## C11orf68, Chromosome 11 open reading frame 68, Chlorocebus sabaeus [A0A0D9R6T6]

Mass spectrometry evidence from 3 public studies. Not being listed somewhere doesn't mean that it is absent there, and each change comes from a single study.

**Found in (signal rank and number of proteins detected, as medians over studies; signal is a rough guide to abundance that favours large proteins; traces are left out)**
COS-7 cells	no. 3200 of 7900 (1 study)
Vero E6 cells (Chlorocebus sabaeus with Severe acute respiratory syndrome coronavirus 2)	no. 3400 of 6100 (1 study)
Vero E6 cells	no. 3200 of 5100 (2 studies, 2800 to 3600)